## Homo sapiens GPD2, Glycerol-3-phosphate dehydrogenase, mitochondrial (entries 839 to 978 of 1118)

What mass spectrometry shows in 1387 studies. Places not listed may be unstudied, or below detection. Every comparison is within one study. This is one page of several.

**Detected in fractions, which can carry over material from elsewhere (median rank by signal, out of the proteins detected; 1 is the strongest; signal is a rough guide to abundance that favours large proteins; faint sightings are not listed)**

- retinal pigment epithelium, mitochondria-enriched fraction | no. 540 of 4100 (1 study)
- platelets, secretome | no. 370 of 1900 (1 study)
- umbilical vein endothelial cells, mitochondria | no. 460 of 2900 (1 study)
- kidney organoids, cellular fraction | no. 560 of 4100 (1 study)
- P493-6 cells, membranes | no. 450 of 2700 (1 study)
- fibroblasts, mitochondria-enriched membranes | no. 480 of 3100 (1 study)
- LAPC-4 cells, extracellular vesicles | no. 670 of 5600 (1 study)
- cingulate gyrus, sarkosyl-insoluble fraction | no. 300 of 1100 (1 study)
- fetal cortex cerebroids, cellular CHAPS-soluble fraction | no. 480 of 2700 (1 study)
- Huh7 cells, cytoplasm | no. 730 of 5700 (1 study)
- 16HBE14o- cells, microvesicles | no. 600 of 3800 (1 study)
- pancreatic cancer cell lines, cell surface | no. 600 of 3600 (1 study)
- engineered vascular tissue, ECM-enriched extract (guanidine) | no. 890 of 7800 (1 study)
- NCCIT cells, membranes | no. 600 of 3400 (1 study)
- adipocytes, mitochondria | no. 510 of 2000 (1 study)
- DOK cells, migrasomes | no. 550 of 2300 (1 study)
- HEK293F cells, microsomes | no. 690 of 3500 (1 study)
- MDA-MB-231 cells, mitochondria | no. 540 of 2100 (1 study)
- IMR-5 cells, plasma membrane | no. 800 of 4500 (1 study)
- brain white matter, myelin | no. 830 of 4600 (1 study)
- HEK293 cells, soluble fraction | no. 830 of 4300 (1 study)
- HEK293 cells, exported nanoparticle-condensate complexes | no. 640 of 2500 (1 study)
- bronchial epithelial cells, mucus | no. 860 of 4000 (1 study)
- SH-SY5Y cells, plasma membrane | no. 950 of 4600 (1 study)
- K562 cells, NP-40-soluble fraction | no. 1100 of 5400 (1 study)
- plasma cells, cell surface | no. 860 of 3500 (1 study)
- white matter, extracellular vesicles | no. 870 of 3500 (1 study)
- IMR-90 cells, soluble fraction | no. 1200 of 7100 (1 study)
- NB-EBC1 cells, plasma membrane | no. 1100 of 5000 (1 study)
- foreskin fibroblasts, cytoplasm | no. 1200 of 5900 (1 study)
- neuroblastoma xenograft, plasma membrane | no. 1100 of 4400 (1 study)
- Kelly cells, plasma membrane | no. 980 of 3400 (1 study)
- HEK293F cells, nucleus | no. 1200 of 5100 (1 study)
- iPSC-derived cardiac fibroblast matrix, decellularized extracellular matrix | no. 1300 of 5700 (1 study)
- nasal epithelial cells, mucus | no. 1200 of 4000 (1 study)
- hippocampus, lysis buffer extract | no. 1300 of 4300 (1 study)
- HBEC34-KT cells, culture medium | no. 1400 of 5000 (1 study)

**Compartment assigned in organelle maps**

- mitochondrion | U2OS cells, NCI-H1568 cells, NCI-H1975 cells, NCI-H2009 cells, NCI-H727 cells, Flp-In 293 cells, MRC-5 cells, fibroblasts, HFFF2 cells, liver, HEK293 cells, SGBS adipocytes, THP-1 cells, iNeurons, iPSC-CMs, CFBE41o- cells, A549 cells

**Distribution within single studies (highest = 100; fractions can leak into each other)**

- biliary tract cancer cell lines 100, upper aerodigestive tract cancer cell lines 64, pancreas cancer cell lines 60, skin cancer cell lines 59, down to haematopoietic and lymphoid cancer cell lines 20
- HCC70 cells 100, MCF7 cells 74, HCC1569 cells 64, HCC1937 cells 62, down to BT-549 cells 45
- MCF7 cells 100, SUM149PT cells 74, CAL-51 cells 68, HCC38 cells 67, down to MDA-MB-157 cells 39
- Kupffer cells 100, hepatic stellate cells 32, liver sinusoidal endothelial cells 24, hepatocytes 3
- A-498 cells 100, Caki-2 cells 93, ACHN cells 84, Caki-1 cells 46, down to ECRF24 cells 33
- SEM cells cell surface 100, BV-173 cells cell surface 96, BEL-1 cells cell surface 65, SUP-B15 cells cell surface 57, down to EBV B lymphoblastoid cells cell surface 14
- THP-1 cells 100, ML-2 cells 61, SD-1 cells 56, PL-21 cells 52, down to EOL-1 cells 11
- SK-MEL-1 cells 100, G-361 cells 86, SH-4 cells 79, SK-MEL-3 cells 70, down to A375 cells 44
- CCRF-SB cells 100, TMD5 cells 93, 697 cells 91, LC4-1 cells 86, down to MOLT-14 cells 16
- SU.86.86 cells 100, KYSE-270 cells 40, TT cells 33, COR-L24 cells 32
- foreskin fibroblasts 100, embryonic stem cells 50, 2102Ep cells 40
- MKN cells 100, NUGC cells 100, HFE cells 30
- fractions of trophectoderm stem cells: nanovesicles 100, whole 50
- CAL-33 cells 100, SK-N-AS cells 41, HEK293T cells 22, Jurkat cells 11
- HCT116 cells 100, RPE1 cells 83, U2OS cells 57, HEK293T cells 33
- SNU-387 cells 100, SNU-182 cells 74, PLC/PRF/5 cells 50, PH5CH hepatocytes 44, down to HLE cells 19
- MCF7 cells 100, NCI-H2030 cells 98, A431 cells 72, BLM cells 65, down to Jurkat cells 4
- HPAC cells 100, Panc 10.05 cells 90, AsPC-1 cells 87, SW1990 cells 75, down to PANC-1 cells 32
- RKO cells 100, MCF7 cells 80, U2OS cells 65, HEK293 cells 60, down to Jurkat cells 2
- SNU-387 cells 100, SNU-182 cells 74, PLC/PRF/5 cells 51, PH5CH cells 44, down to HLE cells 19
- KURAMOCHI cells 100, NIH:OVCAR-3 cells 56, CaOV3 cells 52, OVSAHO cells 44, down to IGROV1 cells 26
- gastric tumor tissue 100, gastric tumor tissue immune cells 32, gastric tumor stroma 27
- MCF-12F cells mitochondria 100, MDA-MB-231 cells mitochondria 46, T47D cells mitochondria 6
- MOLM-16 cells 100, NOMO-1 cells 67, K562 cells 32
- MCF10A cells 100, MDA-MB-231 cells 52, BT-549 cells 26
- fractions of MDA-MB-231 cells: motile vesicles 100, large extracellular vesicles 77, blebbisomes 72, small extracellular vesicles 1

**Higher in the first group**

- human ASC/TERT1 adipose-derived mesenchymal stem cells carrying an empty vector; osteogenic induction for 14 days vs growth medium (day 0), mock control cells: 2.1× (n=3)
- primary B cells isolated from human peripheral blood and cultured; EBV infection (14 days) vs uninfected: 1.3× (n=3)
- primary B cells isolated from human peripheral blood and cultured; EBV infection (28 days) vs uninfected: 1.5× (n=3)
- sorted CD14++CD16- classical blood monocytes of adults; ARDS vs healthy control: 4.6× (n=4)
- human bone marrow-derived mesenchymal stromal cells expanded in culture; adipogenic differentiation (14 days) vs undifferentiated: 2.6× (n=5)
- surgically resected breast tissue from patients with triple-negative breast cancer; triple-negative breast tumor vs matched adjacent non-tumor tissue: 1.5× (n=9)
- human CD4+ T cells infected in vitro with wild-type HIV-1; tazemetostat vs DMSO, wild-type HIV-1 infection: 1.7× (n=6)
- differentiated epithelial cells of human colon organoids grown in vitro vs stem cells of human colon organoids grown in vitro; differentiated cells vs stem cells: 1.6× (n=3)
- 10-week cortical organoids differentiated from human induced pluripotent stem cells vs human induced pluripotent stem cells (UCLiOO017-A-1 line); cortical organoids (BrainPhys medium) vs undifferentiated iPSCs: 1.5× (n=3)
- human neocortex-derived neuroepithelial stem cell cultures; 120 days of differentiation vs undifferentiated stem cells: 1.8× (n=2)
- adipocytes differentiated in culture from stromal vascular fraction cells of human subcutaneous adipose tissue; rosiglitazone vs solvent control: 1.7× (n=7)
- microdissected parenchymal regions of pancreas from pancreatic ductal adenocarcinoma patients; neoplastic parenchyma vs histologically healthy acinar parenchyma: 2.8× (n=9)
- human GSC456 glioblastoma stem cells; YRDC knockdown vs control knockdown, both in high threonine medium: 1.9× (n=4)
- human HAP1 cells; NAA30 knockout vs wild type: 3.7× (n=4)
- human HAP1 cells; NAA35 knockout vs wild type: 3.9× (n=4)
- human HAP1 cells; NAA38 knockout vs wild type: 5.4× (n=4)
- human HCT116 colorectal cancer cells; CSC-enriched spheroids in serum-free 3D culture vs adherent parental cells in serum-containing medium: 1.5× (n=3)
- human HEK293 cells; MRPS27 knockout vs wild type: 1.8× (n=4)
- human HEK293 cells; ATP5F1B knockout vs wild type: 1.7× (n=3)
- human HEK293T cells; MG132 vs DMSO in cysteine-free medium: 2.2× (n=4)
- differentiated human HepaRG hepatocyte-like cells; high-dose deoxynivalenol vs DMSO vehicle: 1.5× (n=4)
- human induced pluripotent stem cells undergoing hepatogenic differentiation; day 12 of hepatogenic differentiation vs day 0 undifferentiated: 1.7× (n=4)
- human induced pluripotent stem cells undergoing hepatogenic differentiation; day 12 of HC3X differentiation vs day 0 undifferentiated: 1.5× (n=4)
- human induced pluripotent stem cells undergoing hepatogenic differentiation; day 20 of HC3X differentiation vs day 0 undifferentiated: 2.1× (n=4)
- 3D spheroids of primary human hepatocytes; serum-free substitute vs fetal bovine serum at seeding, 1 week culture: 1.9× (n=4)
- 3D spheroids of primary human hepatocytes; serum-free substitute vs fetal bovine serum at seeding, 3 weeks culture: 1.5× (n=4)
- human HFF-1 foreskin fibroblasts; HCMV infection (72 h) vs mock, in ZAP knockout cells: 1.5× (n=4)
- human HMC3 microglial cells; Torin2 (24 h) vs DMSO: 1.6× (n=3)
- human HT-29 colorectal adenocarcinoma cells; 50 µM mitragynine (24 h) vs DMSO vehicle: 1.5× (n=5)
- human Huh7 hepatoma cells; MERS-CoV infection (24 h) vs mock: 1.5× (n=3)
- human IMR-32 neuroblastoma cells stably transduced with shRNA lentivirus; PHLDA1 silencing vs control shRNA: 2.4× (n=5)
- induced hepatocytes differentiated from human iPSCs in culture vs human induced pluripotent stem cells; induced hepatocytes vs iPSCs, both control: 1.7× (n=5)
- human iPSC-derived NGN2-induced glutamatergic neurons; differentiation time point 10 vs time point 1: 3.8× (n=2)
- H9 human embryonic stem cells differentiating into induced neurons by NGN2 induction; day 6 vs day 0 of neuronal differentiation: 1.4× (n=2)
- H9 human embryonic stem cells differentiating into induced neurons by NGN2 induction; day 8 vs day 0 of neuronal differentiation: 1.4× (n=2)
- H9 human embryonic stem cells differentiating into induced neurons by NGN2 induction; day 10 vs day 0 of neuronal differentiation: 1.5× (n=2)
- H9 human embryonic stem cells differentiating into induced neurons by NGN2 induction; day 12 vs day 0 of neuronal differentiation: 1.6× (n=2)
- day-12 induced neurons derived from human H9 embryonic stem cells; ATG12 knockout vs wild type: 1.4× (n=3)
- human iPSC-derived NGN2-induced glial-free excitatory neurons (igNeurons) differentiated from iPSCs; 9 days of differentiation vs undifferentiated iPSCs: 1.8× (n=3)
- human iPSC-derived NGN2-induced glial-free excitatory neurons (igNeurons) differentiated from iPSCs; day 40 neurons vs undifferentiated iPSCs: 1.9× (n=3)
- human iPSC-derived cells carrying doxycycline-inducible NGN2, cultured feeder-free; day 7 of neuronal induction vs undifferentiated iPSCs: 1.8× (n=3)
- human iPSC-derived cells carrying doxycycline-inducible NGN2, cultured feeder-free; day 14 of neuronal induction vs undifferentiated iPSCs: 1.9× (n=3)
- human induced pluripotent stem cells differentiated into keratinocytes in culture; day 17 of differentiation vs day 0: 2.2× (n=5)
- human KOLF2.1J iPSCs differentiated into neurons in culture; day 3 of neuronal differentiation vs undifferentiated iPSCs: 1.8× (n=5)
- human KOLF2.1J iPSCs differentiated into neurons in culture; day 7 of neuronal differentiation vs undifferentiated iPSCs: 2.1× (n=5)
- human KOLF2.1J iPSCs differentiated into neurons in culture; day 14 of neuronal differentiation vs undifferentiated iPSCs: 1.6× (n=5)
- human KOLF2.1J iPSCs differentiated into neurons in culture; day 21 of neuronal differentiation vs undifferentiated iPSCs: 1.7× (n=5)
- human KOLF2.1J iPSCs differentiated into neurons in culture; day 28 of neuronal differentiation vs undifferentiated iPSCs: 1.7× (n=5)
- human NGN3-inducible iPSC-derived neurons (NGN3m line) differentiated in culture; day 5 vs day 0 of doxycycline-induced NGN3 differentiation: 1.8× (n=3)
- human Ff-I01 iPSCs differentiated into hepatocyte-like cells in 2D culture; day 7 of differentiation vs day 0 iPSCs: 2× (n=3)
- human Ff-I01 iPSCs differentiated into hepatocyte-like cells in 2D culture; day 9 of differentiation vs day 0 iPSCs: 1.9× (n=3)
- human Ff-I01 iPSCs differentiated into hepatocyte-like cells in 2D culture; day 11 of differentiation vs day 0 iPSCs: 2.2× (n=3)
- human Ff-I01 iPSCs differentiated into hepatocyte-like cells in 2D culture; day 13 of differentiation vs day 0 iPSCs: 2.5× (n=3); this study has 2 more such comparisons
- human jejunal enteroids derived from adult stem cells; basal-out suspension culture vs Matrigel culture, both in differentiation medium for 6 days: 1.6× (n=4)
- human jejunal enteroids derived from adult stem cells; apical-out suspension culture vs Matrigel culture, both in differentiation medium for 6 days: 1.6× (n=4)
- human K562 cells with SNORD127 gene inactivated; PMA vs untreated, in SNORD127-inactivated cells: 2.6× (n=3)
- human K562 cells with SNORD98 gene inactivated; PMA vs untreated, in SNORD98-inactivated cells: 2.1× (n=4)
- human K562 cells with SNORD91A gene inactivated; PMA vs untreated, in SNORD91A-inactivated cells: 2.2× (n=4)
- human K562 chronic myeloid leukemia cells and their imatinib-resistant derivative ImR; imatinib-resistant ImR vs parental K562, both drug-free: 2.1× (n=4)
- liver tissue from patients with hepatocellular carcinoma; hepatocellular carcinoma tumor vs adjacent non-tumor tissue: 3.5× (n=124)
- liver tissue of hepatocellular carcinoma patients; hepatocellular carcinoma tumor vs matched adjacent non-tumor tissue: 2× (n=8)
- immune cell-depleted cell pellets (tumor, hepatocyte and stromal cells) from liver tissue of patients with hepatocellular carcinoma; hepatocellular carcinoma tumor vs adjacent non-tumorous liver: 2.4× (n=29)
- RIPA-soluble protein fraction of human liver tissue; severe alcohol-related hepatitis vs healthy liver: 2.5× (n=11)
- RIPA-soluble protein fraction of human liver tissue; severe alcohol-related hepatitis vs alcohol-related cirrhosis: 2× (n=12)
- human LNCaP prostate cancer cells grown in 2D culture; apalutamide-resistant vs parental: 3.3× (n=3)
- human LNCaP prostate cancer cells grown as 3D organoids in matrix; apalutamide-resistant vs parental: 2.6× (n=4)
- membrane proteins from human lung adenocarcinoma cell lines; CL1-5 cell line vs CL1-0 cell line: 2.9× (n=3)
- monocyte-derived myeloid cells from healthy human blood donors vs monocytes from healthy human blood donors; M1 macrophages vs monocytes: 2.7× (n=3)
- human MCF7 breast cancer cells; STARD7 shRNA knockdown vs control shRNA: 1.7× (n=3)
- human MDA-MB-231BR breast cancer cells; Plasmax vs DMEM culture medium: quantified only in Plasmax (n=3)
- in vitro polarized macrophages derived from blood monocytes of healthy donors; M1 polarization (LPS + IFN-gamma) vs M2 polarization (IL-4 + IL-13): 2× (n=3)
- 3D neural stem cell spheroids derived from human SBAD2 iPSCs by neural induction vs human SBAD2 induced pluripotent stem cells; day 21 neural stem cells vs day 0 iPSCs: 1.7× (n=5)
- human PANC-1 pancreatic cancer cells; PRLX-93936 (500 nM, 10 h) vs DMSO: 1.5× (n=3)
- human PANC-1 pancreatic cancer cells; RMC-7977 (168 h) vs DMSO: 1.8× (n=3)
- formalin-fixed paraffin-embedded pancreas tissue from people; acinar cell carcinoma vs normal: 1.7× (n=9)
- formalin-fixed paraffin-embedded pancreas tissue from people; pancreatic ductal adenocarcinoma vs normal: 2× (n=9)